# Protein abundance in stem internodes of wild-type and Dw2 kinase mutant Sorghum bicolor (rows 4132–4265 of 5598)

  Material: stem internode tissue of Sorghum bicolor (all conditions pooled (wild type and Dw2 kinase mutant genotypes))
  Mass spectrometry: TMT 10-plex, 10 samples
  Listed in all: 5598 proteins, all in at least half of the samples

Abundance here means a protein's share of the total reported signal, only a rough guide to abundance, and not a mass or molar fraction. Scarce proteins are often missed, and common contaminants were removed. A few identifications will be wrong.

rank,id,name,share (ppm)
4132,Sobic.002G132300.3,"Arabidopsis Calcineurin-like metallo-phosphoesterase superfamily protein Rice Ser/Thr protein phosphatase family protein, putative, expressed",24
4133,Sobic.003G221700.3,,24
4134,Sobic.006G251800.1,,24
4135,Sobic.001G142000.1,"Arabidopsis DUTP-PYROPHOSPHATASE-LIKE 1 Rice deoxyuridine 5-triphosphate nucleotidohydrolase, putative, expressed",24
4136,Sobic.003G152700.1,"Arabidopsis Rice craniofacial development protein 1, putative, expressed",24
4137,Sobic.006G278000.1,"Arabidopsis Protein kinase superfamily protein Rice protein kinase domain containing protein, expressed",24
4138,Sobic.002G222300.1,"Arabidopsis DNA-binding storekeeper protein-related transcriptional regulator Rice transcription regulator, putative, expressed",24
4139,Sobic.001G462600.1,"Arabidopsis Transducin/WD40 repeat-like superfamily protein Rice retinoblastoma-binding protein-like, putative, expressed",24
4140,Sobic.007G029100.2,"Arabidopsis Actin-like ATPase superfamily protein Rice ATPase BadF/BadG/BcrA/BcrD type, putative, expressed",24
4141,Sobic.001G513100.1,"Arabidopsis LYR family of Fe/S cluster biogenesis protein Rice LYR motif containing protein, putative, expressed",24
4142,Sobic.007G011300.1,"Arabidopsis shoot gravitropism 2 (SGR2) Rice SGR2, putative, expressed",24
4143,Sobic.005G092700.4,Arabidopsis Leucine-rich repeat protein kinase family protein Rice expressed protein,24
4144,Sobic.002G374600.1,"Arabidopsis fatty acid biosynthesis 1 Rice 3-oxoacyl-synthase, putative, expressed",24
4145,Sobic.005G007700.2,Arabidopsis Rice expressed protein,24
4146,Sobic.007G159000.1,"Arabidopsis Chaperone DnaJ-domain superfamily protein Rice heat shock protein DnaJ, putative, expressed",24
4147,Sobic.006G087400.1,Arabidopsis Rice expressed protein,23
4148,Sobic.010G115200.1,"Arabidopsis Ribosomal protein L7Ae/L30e/S12e/Gadd45 family protein Rice ribosomal protein L7Ae, putative, expressed",23
4149,Sobic.008G030000.2,"Arabidopsis elongation factor P (EF-P) family protein Rice elongation factor P, putative, expressed",23
4150,Sobic.005G195301.1,"Arabidopsis Ribosomal protein S14p/S29e family protein Rice 40S ribosomal protein S29, putative, expressed",23
4151,Sobic.006G126200.1,"Arabidopsis plant UBX domain-containing protein 1 Rice alveolar soft part sarcoma chromosome region, candidate 1, putative, expressed",23
4152,Sobic.004G172400.2,"Arabidopsis RNI-like superfamily protein Rice Leucine Rich Repeat family protein, expressed",23
4153,Sobic.010G153400.1,"Arabidopsis Protein phosphatase 2C family protein Rice protein phosphatase 2C, putative, expressed",23
4154,Sobic.002G141900.1,"Arabidopsis sodium:hydrogen antiporter 1 Rice Citrate transporter protein, putative, expressed",23
4155,Sobic.001G439500.3,"Arabidopsis acyl-CoA-binding domain 3 Rice acyl CoA binding protein, putative, expressed",23
4156,Sobic.002G270500.1,"Arabidopsis Ubiquitin-like superfamily protein Rice UBX domain-containing protein, putative, expressed",23
4157,Sobic.003G023400.3,"Arabidopsis SCAR family protein Rice SCAR-like protein 2, putative, expressed",23
4158,Sobic.001G205900.1,"Arabidopsis 2-oxoglutarate (2OG) and Fe(II)-dependent oxygenase superfamily protein Rice oxidoreductase, putative, expressed",23
4159,Sobic.001G302732.1,"Arabidopsis flavin-monooxygenase glucosinolate S-oxygenase 3 Rice flavin-containing monooxygenase family protein, putative, expressed",23
4160,Sobic.001G434500.1,"Arabidopsis D111/G-patch domain-containing protein Rice G-patch domain containing protein, expressed",23
4161,Sobic.001G304100.1,,23
4162,Sobic.002G395801.1,"Arabidopsis Ubiquitin-like superfamily protein Rice ubiquitin family protein, putative, expressed",23
4163,Sobic.007G000500.1,"Arabidopsis high-mobility group box 6 Rice HMG1/2, putative, expressed",23
4164,Sobic.007G042900.1,,23
4165,Sobic.001G088900.1,"Arabidopsis Protein kinase superfamily protein Rice serine/threonine-protein kinase TOUSLED, putative, expressed",23
4166,Sobic.003G126600.1,"Arabidopsis Rab escort protein Rice rab GDP dissociation inhibitor alpha, putative, expressed",23
4167,Sobic.006G078100.1,"Arabidopsis FAD/NAD(P)-binding oxidoreductase family protein Rice FAD binding domain containing protein, expressed",23
4168,Sobic.004G016000.1,"Arabidopsis spermidine synthase 3 Rice spermidine synthase, putative, expressed",23
4169,Sobic.010G120200.1,"Arabidopsis UDP-glucosyl transferase 71C4 Rice anthocyanidin 3-O-glucosyltransferase, putative, expressed",23
4170,Sobic.003G067100.2,"Arabidopsis tRNA synthetase class II (D, K and N) family protein Rice aspartyl-tRNA synthetase, putative, expressed",23
4171,Sobic.003G276400.3,"Arabidopsis alpha-amylase-like 3 Rice alpha-amylase precursor, putative, expressed",23
4172,Sobic.007G210200.2,"Arabidopsis squamosa promoter binding protein-like 9 Rice OsSPL14 - SBP-box gene family member, expressed",23
4173,Sobic.003G221200.1,"Arabidopsis CTP synthase family protein Rice CTP synthase, putative, expressed",23
4174,Sobic.010G038900.1,Arabidopsis Rice expressed protein,23
4175,Sobic.004G306100.2,Arabidopsis Rice expressed protein,23
4176,Sobic.004G069200.1,"Arabidopsis Protein kinase superfamily protein Rice BRASSINOSTEROID INSENSITIVE 1-associated receptor kinase 1 precursor, putative, expressed",23
4177,Sobic.001G324400.1,"Arabidopsis Thymidine kinase Rice thymidine kinase, putative, expressed",23
4178,Sobic.003G149500.1,"Arabidopsis UDP-xylose synthase 4 Rice NAD dependent epimerase/dehydratase family domain containing protein, expressed",23
4179,Sobic.004G325100.1,"Arabidopsis Transmembrane amino acid transporter family protein Rice transmembrane amino acid transporter protein, putative, expressed",23
4180,Sobic.009G105900.1,"Arabidopsis cation-chloride co-transporter 1 Rice amino acid permease family protein, putative, expressed",23
4181,Sobic.002G188500.1,"Arabidopsis trehalose-phosphatase/synthase 9 Rice trehalose-6-phosphate synthase, putative, expressed",23
4182,Sobic.007G000400.1,"Arabidopsis AP2/B3-like transcriptional factor family protein Rice B3 DNA binding domain containing protein, expressed",23
4183,Sobic.004G167700.1,"Arabidopsis Plant invertase/pectin methylesterase inhibitor superfamily protein Rice pectinesterase inhibitor domain containing protein, putative, expressed",23
4184,Sobic.010G169300.1,"Arabidopsis TCP-1/cpn60 chaperonin family protein Rice T-complex protein, putative, expressed",23
4185,Sobic.003G122800.2,"Arabidopsis Translin family protein Rice translin, putative, expressed",23
4186,Sobic.010G197000.9,"Arabidopsis Insulinase (Peptidase family M16) family protein Rice M16 domain containing zinc peptidase, putative, expressed",23
4187,Sobic.007G035600.1,"Arabidopsis PapD-like superfamily protein Rice MSP domain containing protein, putative, expressed",23
4188,Sobic.002G233900.1,"Arabidopsis Protein of unknown function (DUF3550/UPF0682) Rice AGAP005770-PA, putative, expressed",23
4189,Sobic.004G295900.3,"Arabidopsis anaphase-promoting complex subunit 8 Rice cell division cycle protein 23, putative, expressed",23
4190,Sobic.009G242900.1,Arabidopsis Rice expressed protein,23
4191,Sobic.004G198900.1,Arabidopsis ARM repeat superfamily protein Rice expressed protein,23
4192,Sobic.003G058900.4,"Arabidopsis TBP-associated factor 15B Rice transposon protein, putative, CACTA, En/Spm sub-class, expressed",23
4193,Sobic.002G400400.1,"Arabidopsis Plasma-membrane choline transporter family protein Rice choline transporter-related, putative, expressed",23
4194,Sobic.004G313100.1,"Arabidopsis ethylene-forming enzyme Rice 1-aminocyclopropane-1-carboxylate oxidase protein, putative, expressed",23
4195,Sobic.001G286400.1,Arabidopsis Rice expressed protein,23
4196,Sobic.003G274600.1,"Arabidopsis polyamine oxidase 5 Rice peroxisomal N-acetyl-spermine/spermidine oxidase precursor, putative, expressed",23
4197,Sobic.008G015500.1,"Arabidopsis RNA binding (RRM/RBD/RNP motifs) family protein Rice RNA recognition motif containing protein, putative, expressed",23
4198,Sobic.004G344901.2,"Arabidopsis myosin XI B Rice Myosin head domain containing protein, expressed",23
4199,Sobic.003G205400.1,"Arabidopsis Ribosomal protein L25/Gln-tRNA synthetase, anti-codon-binding domain Rice ribosomal protein L25, putative, expressed",23
4200,Sobic.003G074200.1,"Arabidopsis actin-related protein 5 Rice actin, putative, expressed",23
4201,Sobic.004G227600.1,"Arabidopsis C-terminal domain phosphatase-like 1 Rice double-stranded RNA binding motif containing protein, expressed",23
4202,Sobic.003G288800.1,"Arabidopsis phosphoesterase Rice phosphoesterase, putative, expressed",23
4203,Sobic.002G284200.1,"Arabidopsis enoyl-CoA hydratase 2 Rice peroxisomal multifunctional enzyme type 2, putative, expressed",23
4204,Sobic.001G542300.2,Arabidopsis P-loop containing nucleoside triphosphate hydrolases superfamily protein Rice expressed protein,23
4205,Sobic.004G348600.2,"Arabidopsis Tetratricopeptide repeat (TPR)-like superfamily protein Rice tetratricopeptide repeat containing protein, putative, expressed",23
4206,Sobic.001G006800.1,Arabidopsis Rice expressed protein,23
4207,Sobic.001G255800.1,"Arabidopsis Rice CPuORF15 - conserved peptide uORF-containing transcript, expressed",23
4208,Sobic.004G033000.1,"Arabidopsis Glycosyltransferase family 61 protein Rice glycosyltransferase, putative, expressed",23
4209,Sobic.002G368400.1,"Arabidopsis translocase inner membrane subunit 17-2 Rice mitochondrial import inner membrane translocase subunit Tim17, putative, expressed",23
4210,Sobic.001G088800.1,Arabidopsis nucleic acid binding,23
4211,Sobic.004G170400.1,"Arabidopsis Ubiquinol-cytochrome C reductase hinge protein Rice ubiquinol-cytochrome C reductase hinge protein, putative, expressed",23
4212,Sobic.006G002201.1,"Arabidopsis Peptidase S24/S26A/S26B/S26C family protein Rice serine-type peptidase, putative, expressed",23
4213,Sobic.003G037900.1,"Arabidopsis C2H2 and C2HC zinc fingers superfamily protein Rice ZOS3-23 - C2H2 zinc finger protein, expressed",23
4214,Sobic.004G248600.1,Arabidopsis Rice expressed protein,22
4215,Sobic.004G291900.1,"Arabidopsis HEAT repeat-containing protein Rice ESP4, putative, expressed",22
4216,Sobic.004G202600.1,"Arabidopsis Rhodanese/Cell cycle control phosphatase superfamily protein Rice rhodanese family protein, putative, expressed",22
4217,Sobic.001G420500.1,"Arabidopsis plant U-box 13 Rice spotted leaf 11, putative, expressed",22
4218,Sobic.003G083400.1,,22
4219,Sobic.003G326500.1,"Arabidopsis apurinic endonuclease-redox protein Rice apurinic endonuclease-redox protein, putative, expressed",22
4220,Sobic.001G243200.1,"Arabidopsis RmlC-like cupins superfamily protein Rice 1,2-dihydroxy-3-keto-5-methylthiopentene dioxygenase protein, putative, expressed",22
4221,Sobic.001G512600.1,"Arabidopsis Protein phosphatase 2C family protein Rice protein phosphatase 2C, putative, expressed",22
4222,Sobic.003G274700.1,"Arabidopsis alpha/beta-Hydrolases superfamily protein Rice lipase, putative, expressed",22
4223,Sobic.002G380200.3,,22
4224,Sobic.003G376700.1,"Arabidopsis plant glycogenin-like starch initiation protein 1 Rice glycosyl transferase, putative, expressed",22
4225,Sobic.004G198600.1,"Arabidopsis Protein kinase superfamily protein Rice cyclin G-associated kinase, putative, expressed",22
4226,Sobic.003G394500.1,"Arabidopsis GPI transamidase component PIG-S-related Rice GPI transamidase component PIG-S-related, putative, expressed",22
4227,Sobic.010G002100.1,Arabidopsis RNA polymerase II transcription mediators Rice expressed protein,22
4228,Sobic.001G527100.1,"Arabidopsis plastid ribosomal protein l11 Rice L11 domain containing ribosomal protein, putative, expressed",22
4229,Sobic.010G061800.1,"Arabidopsis Major facilitator superfamily protein Rice nodulin, putative, expressed",22
4230,Sobic.001G306900.1,"Arabidopsis Tetratricopeptide repeat (TPR)-like superfamily protein Rice tetratricopeptide repeat domain containing protein, expressed",22
4231,Sobic.005G111700.1,"Arabidopsis zinc finger protein 1 Rice zinc finger C-x8-C-x5-C-x3-H type family protein, expressed",22
4232,Sobic.008G148500.1,Arabidopsis Pyridoxal phosphate (PLP)-dependent transferases superfamily protein Rice expressed protein,22
4233,Sobic.002G043400.2,"Arabidopsis Rice erythrocyte binding protein 3, putative, expressed",22
4234,Sobic.004G177700.1,"Arabidopsis P-loop containing nucleoside triphosphate hydrolases superfamily protein Rice AIG1, putative, expressed",22
4235,Sobic.010G249200.1,"Arabidopsis ZIM-like 1 Rice GATA transcription factor 25, putative, expressed",22
4236,Sobic.004G070700.1,"Arabidopsis Rice GA16396-PA, putative, expressed",22
4237,Sobic.001G251200.1,"Arabidopsis aminophospholipid ATPase 3 Rice phospholipid-transporting ATPase, putative, expressed",22
4238,Sobic.007G009000.1,Arabidopsis loricrin-related Rice expressed protein,22
4239,Sobic.007G204600.1,"Arabidopsis isoamylase 1 Rice Alpha amylase, catalytic domain containing protein, expressed",22
4240,Sobic.010G022100.1,"Arabidopsis magnesium-protoporphyrin IX methyltransferase Rice magnesium-protoporphyrin O-methyltransferase, putative, expressed",22
4241,Sobic.001G216701.1,"Arabidopsis Rice zinc finger, C3HC4 type domain containing protein, expressed",22
4242,Sobic.006G050000.1,"Arabidopsis Ypt/Rab-GAP domain of gyp1p superfamily protein Rice TBC domain containing protein, expressed",22
4243,Sobic.004G279800.1,Arabidopsis Rice expressed protein,22
4244,Sobic.002G089700.1,"Arabidopsis cytochrome P450, family 76, subfamily C, polypeptide 6 Rice cytochrome P450, putative, expressed",22
4245,Sobic.004G336000.1,"Arabidopsis Molecular chaperone Hsp40/DnaJ family protein Rice chaperone protein dnaJ, putative, expressed",22
4246,Sobic.010G007300.1,"Arabidopsis Haloacid dehalogenase-like hydrolase (HAD) superfamily protein Rice haloacid dehalogenase-like hydrolase family protein, putative, expressed",22
4247,Sobic.010G262300.1,"Arabidopsis Protein of unknown function (DUF1640) Rice coiled-coil domain-containing protein 90A, mitochondrial precursor, putative, expressed",22
4248,Sobic.007G037900.1,"Arabidopsis Oxidoreductase family protein Rice oxidoreductase family, NAD-binding Rossmann fold containing protein, expressed",22
4249,Sobic.003G261400.6,"Arabidopsis Regulator of Vps4 activity in the MVB pathway protein Rice DUF292 domain containing protein, expressed",22
4250,Sobic.003G408300.1,"Arabidopsis Transducin/WD40 repeat-like superfamily protein Rice WD domain, G-beta repeat domain containing protein, expressed",22
4251,Sobic.007G126600.4,,22
4252,Sobic.001G015100.2,"Arabidopsis RmlC-like cupins superfamily protein Rice pirin, putative, expressed",22
4253,Sobic.001G108500.1,"Arabidopsis Sec14p-like phosphatidylinositol transfer family protein Rice SEC14 cytosolic factor family protein, putative, expressed",22
4254,Sobic.002G046100.1,"Arabidopsis A20/AN1-like zinc finger family protein Rice zinc finger A20 and AN1 domain-containing stress-associated protein, putative, expressed",22
4255,Sobic.001G267800.1,"Arabidopsis Pathogenesis-related thaumatin superfamily protein Rice thaumatin-like protein 1 precursor, putative, expressed",22
4256,Sobic.007G221800.1,"Arabidopsis Histone superfamily protein Rice Core histone H2A/H2B/H3/H4 domain containing protein, putative, expressed",22
4257,Sobic.007G010200.4,Arabidopsis Rice,22
4258,Sobic.001G263600.1,"Arabidopsis ubiquitin-specific protease 9 Rice ubiquitin carboxyl-terminal hydrolase 5, putative, expressed",22
4259,Sobic.001G199800.2,"Arabidopsis vesicle associated protein Rice MSP domain containing protein, putative, expressed",22
4260,Sobic.001G355100.1,"Arabidopsis Subunits of heterodimeric actin filament capping protein Capz superfamily Rice F-actin-capping protein subunit beta, putative, expressed",21
4261,Sobic.001G143500.1,"Arabidopsis Pleckstrin homology (PH) domain-containing protein Rice pleckstrin homology domain-containing protein, putative, expressed",21
4262,Sobic.001G008300.2,Arabidopsis Ribonuclease P protein subunit P38-related Rice expressed protein,21
4263,Sobic.007G046200.2,"Arabidopsis hydroxyproline-rich glycoprotein family protein Rice ELF7, putative, expressed",21
4264,Sobic.004G121300.1,"Arabidopsis Rice ATP11 protein, expressed",21
4265,Sobic.006G138800.1,"Arabidopsis adenine phosphoribosyl transferase 2 Rice phosphoribosyl transferase, putative, expressed",21